Title: Saccharomyces cerevisiae LSM7 – LSM complex subunit LSM7 [P53905]

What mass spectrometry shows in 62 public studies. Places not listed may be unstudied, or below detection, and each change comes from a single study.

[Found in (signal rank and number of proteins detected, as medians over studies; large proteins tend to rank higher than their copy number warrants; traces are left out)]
• cultured cells — no. 1300 of 3300 (54 studies, middle half 1000 to 1500)
• colonies — no. 1700 of 2500 (1 study)

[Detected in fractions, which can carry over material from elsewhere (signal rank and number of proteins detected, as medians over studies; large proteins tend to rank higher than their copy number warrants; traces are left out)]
• cultured cells, chromatin — no. 1000 of 4000 (1 study)
• cultured cells, 6,000 g pellet — no. 1100 of 4000 (1 study)

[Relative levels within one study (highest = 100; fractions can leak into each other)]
• fractions of cultured cells: 30 kDa filter retentate 100, 50 kDa filter retentate 50, 100 kDa filter retentate 37
• fractions of cultured cells: 6,000 g pellet 100, 3,000 g pellet 95, 1,000 g pellet 89, 12,000 g pellet 64, down to cytosol 42

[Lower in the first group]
• Saccharomyces cerevisiae chemostat cultures at dilution rate 0.2 per hour | nitrogen limitation (C/N 30) vs carbon limitation | 1.4x (n=2)
• Saccharomyces cerevisiae chemostat cultures at dilution rate 0.2 per hour | nitrogen limitation (C/N 50) vs carbon limitation | 1.5x (n=2)

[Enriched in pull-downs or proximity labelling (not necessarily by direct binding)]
• TAP-tag purifications from Saccharomyces cerevisiae cells vs total protein extract of Saccharomyces cerevisiae cells | Dhh1-TAP pull-down vs total extract | quantified only in Dhh1 pull-down (n=3)
• TAP-tag purifications from Saccharomyces cerevisiae cells vs total protein extract of Saccharomyces cerevisiae cells | Lsm1-TAP pull-down vs total extract | quantified only in Lsm1 pull-down (n=3)
• TAP-tag purifications from Saccharomyces cerevisiae cells vs total protein extract of Saccharomyces cerevisiae cells | Lsm7-TAP pull-down vs total extract | quantified only in Lsm7 pull-down (n=3)
• TAP-tag purifications from Saccharomyces cerevisiae cells vs total protein extract of Saccharomyces cerevisiae cells | Pat1-TAP pull-down vs total extract | quantified only in Pat1 pull-down (n=3)
• cobalt-affinity pull-downs from UV-irradiated Saccharomyces cerevisiae W303 cells | His-Hsc82 pull-down vs untagged strain pull-down | 2.2x (n=3)
• cobalt-affinity pull-downs from UV-irradiated Saccharomyces cerevisiae W303 cells | His-Hsp90-Bpa pull-down vs untagged strain pull-down | 3.1x (n=3)
• Saccharomyces cerevisiae eIF2A-TAP strain with catalytic-dead Xrn1 (D206A), grown in YPGlu medium | eIF2A-TAP pull-down vs total lysate input | 4.4x (n=6)
• TAP pull-downs from Saccharomyces cerevisiae BY4741 cells grown in YPD | Prp43-TAP pull-down vs untagged control pull-down | 6.3x (n=4)
• anti-FLAG pull-downs from Saccharomyces cerevisiae cells | FLAG-tagged Jlp2 pull-down vs HA-tagged Jlp2 control | 4.9x (n=4)